Title: sart1 (Spliceosome-associated factor 1, recruiter of U4/U6.U5 tri-snRNP), Danio rerio [Q6DG11]

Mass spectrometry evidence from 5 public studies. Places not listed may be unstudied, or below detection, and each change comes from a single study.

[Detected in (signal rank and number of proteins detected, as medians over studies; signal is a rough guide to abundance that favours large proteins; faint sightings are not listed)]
- larval trunk: no. 570 of 5700 (1 study)
- larva: no. 780 of 1300 (1 study)
- embryo: no. 1700 of 3800 (1 study)
- PAC2 cells: no. 2400 of 6400 (1 study)
- liver: no. 3000 of 5200 (1 study)

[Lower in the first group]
- day 28 (late stationary phase) vs day 4 (early exponential phase) — zebrafish PAC2 embryonic cell line cultured cells — 1.5-fold (n=3)